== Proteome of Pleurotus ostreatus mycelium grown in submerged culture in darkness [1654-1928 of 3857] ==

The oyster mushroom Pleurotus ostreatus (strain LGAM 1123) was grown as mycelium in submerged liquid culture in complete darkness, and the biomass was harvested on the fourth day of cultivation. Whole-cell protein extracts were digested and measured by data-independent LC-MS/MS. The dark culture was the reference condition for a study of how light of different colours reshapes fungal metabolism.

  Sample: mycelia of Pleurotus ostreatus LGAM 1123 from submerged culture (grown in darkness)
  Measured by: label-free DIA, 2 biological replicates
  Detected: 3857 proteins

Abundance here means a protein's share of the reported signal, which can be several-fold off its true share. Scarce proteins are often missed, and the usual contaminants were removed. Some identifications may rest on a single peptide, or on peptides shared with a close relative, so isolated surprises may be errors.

  P-loop containing nucleoside triphosphate hydrolase protein (PLEOSDRAFT_51708) | 56 ppm
  Ribosomal protein L33 (PLEOSDRAFT_1042112) | 56 ppm
  eIF-2B GDP-GTP exchange factor subunit epsilon (PLEOSDRAFT_1073499) | 56 ppm
  GTP cyclohydrolase 1 (PLEOSDRAFT_1040246) | 56 ppm
  FRG1-like family-domain-containing protein (PLEOSDRAFT_1099429) | 56 ppm
  TcdB_toxin_midN domain-containing protein (PLEOSDRAFT_170656) | 56 ppm
  Cytochrome b5 heme-binding domain-containing protein (PLEOSDRAFT_1067485) | 56 ppm
  Beta-glucosidase (PLEOSDRAFT_21598) | 56 ppm
  Glutamine amidotransferase type-2 domain-containing protein (PLEOSDRAFT_1073506) | 56 ppm
  Ribonucloprotein (PLEOSDRAFT_1061094) | 56 ppm
  Carbonic anhydrase (PLEOSDRAFT_1058116) | 56 ppm
  Lactamase_B domain-containing protein (PLEOSDRAFT_1042759) | 56 ppm
  Terpene cyclase/mutase family member (PLEOSDRAFT_1093934) | 56 ppm
  OPT superfamily (OPT14) | 56 ppm
  Glycoside hydrolase family 5 protein (PLEOSDRAFT_60667) | 56 ppm
  Ald_Xan_dh_C domain-containing protein (PLEOSDRAFT_158498) | 55 ppm
  DNA_MISMATCH_REPAIR_2 domain-containing protein (PLEOSDRAFT_1079704) | 55 ppm
  PCI domain-containing protein (PLEOSDRAFT_1076296) | 55 ppm
  Acetolactate synthase (PLEOSDRAFT_42813) | 55 ppm
  Arylamine N-acetyltransferase (PLEOSDRAFT_1077745) | 55 ppm
  Bestrophin, RFP-TM, chloride channel-domain-containing protein (PLEOSDRAFT_1094950) | 55 ppm
  Alcohol acetyltransferase (PLEOSDRAFT_1063644) | 55 ppm
  60S ribosome subunit biogenesis protein NIP7 (PLEOSDRAFT_1101903) | 55 ppm
  RNA-binding domain-containing protein (PLEOSDRAFT_1048220) | 55 ppm
  Electron transfer flavoprotein-ubiquinone oxidoreductase (PLEOSDRAFT_1033036) | 55 ppm
  Peptidase A1 domain-containing protein (PLEOSDRAFT_1058132) | 55 ppm
  PEBP-like protein (PLEOSDRAFT_25395) | 55 ppm
  MHD domain-containing protein (PLEOSDRAFT_1051618) | 55 ppm
  PAS domain-containing protein (PLEOSDRAFT_1057954) | 55 ppm
  Aldehyde dehydrogenase (PLEOSDRAFT_1074247) | 55 ppm
  Oxidored_FMN domain-containing protein (PLEOSDRAFT_1108153) | 54 ppm
  Glycoside hydrolase family 115 protein (PLEOSDRAFT_162095) | 54 ppm
  TPR_REGION domain-containing protein (PLEOSDRAFT_1073801) | 54 ppm
  Guanine nucleotide-binding protein alpha-2 subunit (PLEOSDRAFT_1035602) | 54 ppm
  Chitin synthase (PLEOSDRAFT_1054937) | 54 ppm
  Protein kinase domain-containing protein (PLEOSDRAFT_28329) | 54 ppm
  MR_MLE domain-containing protein (PLEOSDRAFT_1109836) | 54 ppm
  Fe-ADH domain-containing protein (PLEOSDRAFT_1104751) | 54 ppm
  RRM domain-containing protein (PLEOSDRAFT_170223) | 54 ppm
  Developmentally-regulated GTP-binding protein 2 (PLEOSDRAFT_49247) | 54 ppm
  Glyoxylate reductase/hydroxypyruvate reductase (PLEOSDRAFT_1075572) | 54 ppm
  Actin cytoskeleton-regulatory complex protein PAN1 (PLEOSDRAFT_1074149) | 54 ppm
  DNA_LIGASE_A3 domain-containing protein (PLEOSDRAFT_1093851) | 54 ppm
  Short-chain dehydrogenase (PLEOSDRAFT_1054987) | 54 ppm
  Histone H1 (PLEOSDRAFT_1110638) | 54 ppm
  Phosphoglycerate mutase (PLEOSDRAFT_1054092) | 54 ppm
  Pkinase-domain-containing protein (PLEOSDRAFT_1094051) | 54 ppm
  Oxysterol-binding protein (PLEOSDRAFT_1062388) | 54 ppm
  Alpha/beta-hydrolase (PLEOSDRAFT_175905) | 54 ppm
  Non-specific serine/threonine protein kinase (PLEOSDRAFT_1114726) | 53 ppm
  FUN14 domain-containing protein 1 (PLEOSDRAFT_1099178) | 53 ppm
  Cytochrome P450 (PLEOSDRAFT_1113596) | 53 ppm
  zf-Tim10_DDP domain-containing protein (PLEOSDRAFT_160414) | 53 ppm
  Bola-like protein (PLEOSDRAFT_1108339) | 53 ppm
  Histone domain-containing protein (PLEOSDRAFT_1042964) | 53 ppm
  NAD binding dehydrogenase (PLEOSDRAFT_1066794) | 53 ppm
  P-loop containing nucleoside triphosphate hydrolase protein (PLEOSDRAFT_1096206) | 53 ppm
  PCI domain-containing protein (PLEOSDRAFT_1088284) | 53 ppm
  Eukaryotic translation initiation factor 3 subunit K (PLEOSDRAFT_1092218) | 53 ppm
  Glycoside hydrolase family 16 protein (PLEOSDRAFT_40942) | 53 ppm
  Periplasmic binding protein-like II (PLEOSDRAFT_1078760) | 53 ppm
  Prolyl endopeptidase (PLEOSDRAFT_1092697) | 53 ppm
  NAD(P)-binding protein (PLEOSDRAFT_1089575) | 53 ppm
  NEDD8-activating enzyme E1 catalytic subunit (PLEOSDRAFT_1073728) | 53 ppm
  Translation protein (PLEOSDRAFT_20477) | 53 ppm
  Importin N-terminal domain-containing protein (PLEOSDRAFT_1036850) | 53 ppm
  Carboxylic ester hydrolase (PLEOSDRAFT_1047807) | 53 ppm
  Phosphatidylserine decarboxylase proenzyme 2 (PSD2) | 53 ppm
  Glucosidase 2 subunit beta (PLEOSDRAFT_1055546) | 53 ppm
  cobW domain-containing protein (PLEOSDRAFT_1057631) | 53 ppm
  AP complex subunit beta (PLEOSDRAFT_1047891) | 53 ppm
  Glycoside hydrolase family 16 protein (PLEOSDRAFT_1076482) | 53 ppm
  Alkaline phosphatase (PLEOSDRAFT_1048189) | 53 ppm
  Cytochrome b5 heme-binding domain-containing protein (PLEOSDRAFT_27956) | 53 ppm
  NADH dehydrogenase [ubiquinone] 1 alpha subcomplex subunit 11 (PLEOSDRAFT_175713) | 52 ppm
  AA_permease domain-containing protein (PLEOSDRAFT_1068451) | 52 ppm
  Signal recognition particle, SRP19 subunit (PLEOSDRAFT_1050505) | 52 ppm
  Mob1/phocein (PLEOSDRAFT_1109456) | 52 ppm
  RRM domain-containing protein (PLEOSDRAFT_1091631) | 52 ppm
  VWFA domain-containing protein (PLEOSDRAFT_1095208) | 52 ppm
  Cytochrome P450 (PLEOSDRAFT_1045333) | 52 ppm
  Methionine adenosyltransferase 2 subunit beta (PLEOSDRAFT_1088122) | 52 ppm
  V-type proton ATPase subunit C (PLEOSDRAFT_1095977) | 52 ppm
  Signal peptidase subunit 3 (PLEOSDRAFT_1055883) | 52 ppm
  Porphobilinogen deaminase (PLEOSDRAFT_1062348) | 52 ppm
  Peptidyl-prolyl cis-trans isomerase (PLEOSDRAFT_1040256) | 52 ppm
  RRM domain-containing protein (PLEOSDRAFT_1103140) | 52 ppm
  Phosphoribosylformylglycinamidine synthase (PLEOSDRAFT_51281) | 52 ppm
  Phosphoglucomutase (PLEOSDRAFT_152654) | 52 ppm
  HpcH_HpaI domain-containing protein (PLEOSDRAFT_1024554) | 52 ppm
  NAD-P-binding protein (PLEOSDRAFT_157698) | 52 ppm
  SNF2-family ATP dependent chromatin remodeling factor snf21 (PLEOSDRAFT_1111249) | 52 ppm
  Malic enzyme (PLEOSDRAFT_1078355) | 52 ppm
  Cyanate hydratase (cyn1) | 52 ppm
  Translation initiation factor IF-2 (PLEOSDRAFT_1090227) | 52 ppm
  PIH1 domain-containing protein (PLEOSDRAFT_1047912) | 52 ppm
  Dynamin_M domain-containing protein (PLEOSDRAFT_1047343) | 52 ppm
  Glutamate-5-semialdehyde dehydrogenase (PLEOSDRAFT_51354) | 52 ppm
  MRP-S28 domain-containing protein (PLEOSDRAFT_49535) | 52 ppm
  HPt domain-containing protein (PLEOSDRAFT_1091973) | 52 ppm
  Endoplasmic reticulum aminopeptidase 2 (PLEOSDRAFT_1056260) | 51 ppm
  Methylthioribose-1-phosphate isomerase (MRI1) | 51 ppm
  Beta-galactosidase (PLEOSDRAFT_1066752) | 51 ppm
  PITH domain-containing protein (PLEOSDRAFT_1078634) | 51 ppm
  Mitochondrial intermembrane space import and assembly protein 40 (PLEOSDRAFT_16785) | 51 ppm
  NMO domain-containing protein (PLEOSDRAFT_1057078) | 51 ppm
  DUF1793-domain-containing protein (PLEOSDRAFT_157064) | 51 ppm
  HTH La-type RNA-binding domain-containing protein (PLEOSDRAFT_1109363) | 51 ppm
  Mitochondrial ribosomal protein S19 (PLEOSDRAFT_162343) | 51 ppm
  Tropomodulin (PLEOSDRAFT_1096536) | 51 ppm
  Metallo-hydrolase/oxidoreductase (PLEOSDRAFT_27952) | 51 ppm
  P-loop containing nucleoside triphosphate hydrolase protein (PLEOSDRAFT_1062373) | 51 ppm
  Thioredoxin domain-containing protein (PLEOSDRAFT_1111972) | 51 ppm
  SAM_MT_RSMB_NOP domain-containing protein (PLEOSDRAFT_1031417) | 51 ppm
  PQQ_3 domain-containing protein (PLEOSDRAFT_1039395) | 51 ppm
  FCH domain-containing protein (PLEOSDRAFT_1078053) | 51 ppm
  Chromo domain-containing protein (PLEOSDRAFT_1066102) | 51 ppm
  50S ribosomal protein L24 (PLEOSDRAFT_1060372) | 51 ppm
  H15 domain-containing protein (PLEOSDRAFT_1109405) | 51 ppm
  P-loop containing nucleoside triphosphate hydrolase protein (PLEOSDRAFT_52581) | 51 ppm
  Protein kinase domain-containing protein (PLEOSDRAFT_1048733) | 51 ppm
  DnaJ-domain-containing protein (PLEOSDRAFT_1067605) | 51 ppm
  WD_REPEATS_REGION domain-containing protein (PLEOSDRAFT_1071022) | 51 ppm
  DNA polymerase phi-domain-containing protein (PLEOSDRAFT_1099145) | 50 ppm
  NAD(P)-binding protein (PLEOSDRAFT_154709) | 50 ppm
  PX domain-containing protein (PLEOSDRAFT_1036500) | 50 ppm
  Copper radical oxidase (PLEOSDRAFT_28718) | 50 ppm
  Carn_acyltransf domain-containing protein (PLEOSDRAFT_1113181) | 50 ppm
  Methyltransf_11 domain-containing protein (PLEOSDRAFT_1113189) | 50 ppm
  6PF2K domain-containing protein (PLEOSDRAFT_1067310) | 50 ppm
  Chalcone-flavanone isomerase (PLEOSDRAFT_1030007) | 50 ppm
  Tail fiber protein (PLEOSDRAFT_1113075) | 50 ppm
  WD_REPEATS_REGION domain-containing protein (PLEOSDRAFT_1097711) | 50 ppm
  SUZ domain-containing protein (PLEOSDRAFT_1113166) | 50 ppm
  Actinin-like protein (PLEOSDRAFT_1106817) | 50 ppm
  Thioesterase/thiol ester dehydrase-isomerase (PLEOSDRAFT_1113077) | 50 ppm
  DUF4149 domain-containing protein (PLEOSDRAFT_1111332) | 50 ppm
  Anti-silencing function protein 1 (PLEOSDRAFT_1098012) | 50 ppm
  WD_REPEATS_REGION domain-containing protein (PLEOSDRAFT_156890) | 49 ppm
  Presequence translocated-associated motor subunit PAM17 (PLEOSDRAFT_1099038) | 49 ppm
  Protein YOP1 (PLEOSDRAFT_1095872) | 49 ppm
  Mitochondrial import inner membrane translocase subunit TIM10 (PLEOSDRAFT_1101545) | 49 ppm
  CBFD_NFYB_HMF domain-containing protein (PLEOSDRAFT_50204) | 49 ppm
  Cytochrome P450 (PLEOSDRAFT_161982) | 49 ppm
  Phenylacetyl-CoA ligase (PLEOSDRAFT_1062952) | 49 ppm
  J domain-containing protein (PLEOSDRAFT_1113763) | 49 ppm
  HSF_DOMAIN domain-containing protein (PLEOSDRAFT_1087686) | 49 ppm
  Acyl-CoA oxidase (PLEOSDRAFT_35196) | 49 ppm
  Clr5 domain-containing protein (PLEOSDRAFT_1038255) | 49 ppm
  Importin N-terminal domain-containing protein (PLEOSDRAFT_172384) | 49 ppm
  NodB homology domain-containing protein (PLEOSDRAFT_1054511) | 49 ppm
  Nucleoporin Nup120/160-domain-containing protein (PLEOSDRAFT_1092904) | 49 ppm
  Similar to (PLEOSDRAFT_1041897) | 49 ppm
  NADH dehydrogenase [ubiquinone] 1 beta subcomplex subunit 9 (NDUFB9) | 49 ppm
  Choline-phosphate cytidylyltransferase (PLEOSDRAFT_1075694) | 49 ppm
  ARF/SAR superfamily (PLEOSDRAFT_1055031) | 49 ppm
  GST N-terminal domain-containing protein (PLEOSDRAFT_1061513) | 49 ppm
  Topoisomerase I damage affected protein 2 (PLEOSDRAFT_1055128) | 49 ppm
  Non-specific serine/threonine protein kinase (PLEOSDRAFT_34426) | 49 ppm
  Adenine phosphoribosyltransferase (PLEOSDRAFT_1103290) | 49 ppm
  Brix domain-containing protein (PLEOSDRAFT_1034051) | 49 ppm
  Non-specific serine/threonine protein kinase (PLEOSDRAFT_1095749) | 49 ppm
  Ubiquitin carboxyl-terminal hydrolase (PLEOSDRAFT_52666) | 49 ppm
  Arginine biosynthesis bifunctional protein ArgJ, mitochondrial (PLEOSDRAFT_1092046) | 49 ppm
  tRNA N6-adenosine threonylcarbamoyltransferase (KAE1) | 49 ppm
  Pre-mRNA-splicing factor SYF1 (PLEOSDRAFT_60676) | 48 ppm
  Nuclear pore complex protein (PLEOSDRAFT_1114746) | 48 ppm
  Ribosomal protein L10 (PLEOSDRAFT_1035794) | 48 ppm
  Translocation protein SEC62 (PLEOSDRAFT_1061912) | 48 ppm
  Mitochondrial carrier (PLEOSDRAFT_1056609) | 48 ppm
  Galactokinase (PLEOSDRAFT_1076334) | 48 ppm
  Copper radical oxidase (PLEOSDRAFT_1065295) | 48 ppm
  Replication factor A protein 3 (PLEOSDRAFT_1053184) | 48 ppm
  Spliceosomal protein DIB1 (PLEOSDRAFT_1095121) | 48 ppm
  Stress protein DDR48 (PLEOSDRAFT_1090711) | 48 ppm
  GOLD domain-containing protein (PLEOSDRAFT_1095044) | 48 ppm
  60S ribosomal protein L3 (PLEOSDRAFT_1066088) | 48 ppm
  Hydroxyacid-oxoacid transhydrogenase (PLEOSDRAFT_1102997) | 48 ppm
  Acetyl-CoA synthetase-like protein (PLEOSDRAFT_1093294) | 48 ppm
  DUF590-domain-containing protein (PLEOSDRAFT_1077810) | 48 ppm
  RTP1_C1 domain-containing protein (PLEOSDRAFT_1041808) | 47 ppm
  NAD(P)-binding protein (PLEOSDRAFT_1039794) | 47 ppm
  Zn(2)-C6 fungal-type domain-containing protein (PLEOSDRAFT_1113284) | 47 ppm
  Raptor_N domain-containing protein (PLEOSDRAFT_1075504) | 47 ppm
  DNA-directed RNA polymerase subunit beta (PLEOSDRAFT_1062993) | 47 ppm
  Threonylcarbamoyl-AMP synthase (PLEOSDRAFT_1039942) | 47 ppm
  Ras-domain-containing protein (PLEOSDRAFT_1091068) | 47 ppm
  Bystin (PLEOSDRAFT_1064075) | 47 ppm
  Glycosyltransferase family 15 protein (PLEOSDRAFT_1052167) | 47 ppm
  DUF3421 domain-containing protein (PLEOSDRAFT_1090490) | 47 ppm
  DLH domain-containing protein (PLEOSDRAFT_1076398) | 47 ppm
  Beta-galactosidase (PLEOSDRAFT_1084879) | 47 ppm
  2-deoxy-D-gluconate 3-dehydrogenase (PLEOSDRAFT_1062090) | 47 ppm
  MFS domain-containing protein (PLEOSDRAFT_1093407) | 47 ppm
  Autophagy protein 5 (PLEOSDRAFT_1076903) | 47 ppm
  C2H2-type zinc finger transcription factor (PLEOSDRAFT_1016980) | 47 ppm
  C-8 sterol isomerase (PLEOSDRAFT_61523) | 47 ppm
  MFS domain-containing protein (PLEOSDRAFT_1089962) | 47 ppm
  SEC7 domain-containing protein (PLEOSDRAFT_1054928) | 47 ppm
  PX domain-containing protein (PLEOSDRAFT_10571) | 46 ppm
  AB hydrolase-1 domain-containing protein (PLEOSDRAFT_1112414) | 46 ppm
  Adhesion regulating molecule (PLEOSDRAFT_1078244) | 46 ppm
  Sorting nexin MVP1 (PLEOSDRAFT_1043789) | 46 ppm
  Tim44 domain-containing protein (PLEOSDRAFT_1100357) | 46 ppm
  WD_REPEATS_REGION domain-containing protein (PLEOSDRAFT_1062475) | 46 ppm
  Rtt106 domain-containing protein (PLEOSDRAFT_1048024) | 46 ppm
  Glycoside hydrolase family 17 protein (PLEOSDRAFT_1055491) | 46 ppm
  CDP-diacylglycerol--inositol 3-phosphatidyltransferase (PLEOSDRAFT_1060887) | 46 ppm
  Hydroxymethylglutaryl-CoA lyase (PLEOSDRAFT_1098711) | 46 ppm
  Nep1-domain-containing protein (PLEOSDRAFT_1063626) | 46 ppm
  Proteasome assembly chaperone 3 (PLEOSDRAFT_1093323) | 46 ppm
  Mitochondrial carrier (PLEOSDRAFT_1042229) | 46 ppm
  NADH:ubiquinone oxidoreductase kD subunit (PLEOSDRAFT_1046963) | 46 ppm
  Putative aldo-keto reductase (akor3) | 46 ppm
  NAD(P)-binding protein (PLEOSDRAFT_1112569) | 46 ppm
  Acetylornithine transaminase (PLEOSDRAFT_1039721) | 46 ppm
  Pyr_redox_2 domain-containing protein (PLEOSDRAFT_1048676) | 46 ppm
  Nucleoporin (PLEOSDRAFT_173083) | 46 ppm
  Cupin_2 domain-containing protein (PLEOSDRAFT_171576) | 46 ppm
  C2 domain-containing protein (PLEOSDRAFT_52637) | 46 ppm
  Peptidylprolyl isomerase (PLEOSDRAFT_1044858) | 46 ppm
  DDT domain-containing protein (PLEOSDRAFT_1062627) | 46 ppm
  AB hydrolase-1 domain-containing protein (PLEOSDRAFT_1046786) | 46 ppm
  NTP_transferase domain-containing protein (PLEOSDRAFT_39954) | 46 ppm
  Vacuolar protein sorting-associated protein 26 (PLEOSDRAFT_1091173) | 45 ppm
  Glucocorticoid receptor-like (DNA-binding domain) (PLEOSDRAFT_1039368) | 45 ppm
  Pentatricopeptide repeat-containing protein (PLEOSDRAFT_1098246) | 45 ppm
  PHF5-like protein (PLEOSDRAFT_159203) | 45 ppm
  Adenine nucleotide transporter (PLEOSDRAFT_33522) | 45 ppm
  WD_REPEATS_REGION domain-containing protein (PLEOSDRAFT_26645) | 45 ppm
  Pali-domain-containing protein (PLEOSDRAFT_1056056) | 45 ppm
  C2 domain-containing protein (PLEOSDRAFT_1024674) | 45 ppm
  DUF292-domain-containing protein (PLEOSDRAFT_1102274) | 45 ppm
  RFX-type winged-helix domain-containing protein (PLEOSDRAFT_1038101) | 45 ppm
  Chitin synthase (PLEOSDRAFT_1058237) | 45 ppm
  S4 RNA-binding domain-containing protein (PLEOSDRAFT_1039986) | 45 ppm
  Phosphoglycerate mutase-like protein (PLEOSDRAFT_1074109) | 45 ppm
  CCCH finger DNA binding protein (PLEOSDRAFT_1058366) | 45 ppm
  Amidase (PLEOSDRAFT_1092424) | 45 ppm
  30S ribosomal protein S15 (PLEOSDRAFT_1063308) | 45 ppm
  NMO domain-containing protein (PLEOSDRAFT_1087944) | 45 ppm
  Sec1-like protein (PLEOSDRAFT_1075342) | 45 ppm
  Protein kinase C (PLEOSDRAFT_1106275) | 45 ppm
  Protein kinase domain-containing protein (PLEOSDRAFT_1105413) | 45 ppm
  Adenosylmethionine decarboxylase (PLEOSDRAFT_1040703) | 45 ppm
  Non-specific serine/threonine protein kinase (PLEOSDRAFT_1108217) | 44 ppm
  Chitin deacetylase (PLEOSDRAFT_1063706) | 44 ppm
  EB domain-containing protein (PLEOSDRAFT_1112723) | 44 ppm
  Lon protease homolog, mitochondrial (PIM1) | 44 ppm
  MaoC-like domain-containing protein (PLEOSDRAFT_1052189) | 44 ppm
  BHLH domain-containing protein (PLEOSDRAFT_152720) | 44 ppm
  Concanavalin A-like lectin/glucanase (PLEOSDRAFT_163038) | 44 ppm
  BRO1 domain-containing protein (PLEOSDRAFT_1033992) | 44 ppm
  Mitochondrial fission process protein 1 (PLEOSDRAFT_1063814) | 44 ppm
  Cadherin domain-containing protein (PLEOSDRAFT_1057332) | 44 ppm
  Chromatin modification-related protein EAF3 (PLEOSDRAFT_1068976) | 44 ppm
  Decapping nuclease (PLEOSDRAFT_1078415) | 44 ppm
  Fe2OG dioxygenase domain-containing protein (PLEOSDRAFT_1096689) | 44 ppm
  Poly [ADP-ribose] polymerase (PLEOSDRAFT_1101344) | 44 ppm
  Nuclear pore protein (PLEOSDRAFT_1062364) | 44 ppm
  PKS_ER domain-containing protein (PLEOSDRAFT_1095042) | 44 ppm
  Malic enzyme (PLEOSDRAFT_1073916) | 44 ppm
  Tho1_MOS11_C domain-containing protein (PLEOSDRAFT_1104526) | 44 ppm
  Peroxin-7 (PLEOSDRAFT_1093717) | 44 ppm
  COBW domain-containing protein 1 (PLEOSDRAFT_1106304) | 44 ppm
  Endoplasmic oxidoreductin (PLEOSDRAFT_1065065) | 44 ppm
  Abhydrolase_3 domain-containing protein (PLEOSDRAFT_1059071) | 44 ppm
  Fe2OG dioxygenase domain-containing protein (PLEOSDRAFT_1059225) | 44 ppm
  Cytochrome b5 heme-binding domain-containing protein (PLEOSDRAFT_1056761) | 44 ppm
  Protein arginine N-methyltransferase (PLEOSDRAFT_1067469) | 44 ppm
  Manganese lipoxygenase (PLEOSDRAFT_1056091) | 43 ppm
  Ribosomal_L2_C domain-containing protein (PLEOSDRAFT_1111838) | 43 ppm
  Polysaccharide lyase family 14 protein (PLEOSDRAFT_1089616) | 43 ppm
  Proteasome inhibitor PI31 subunit (PLEOSDRAFT_1063993) | 43 ppm
  Endo/exonuclease/phosphatase domain-containing protein (PLEOSDRAFT_1082356) | 43 ppm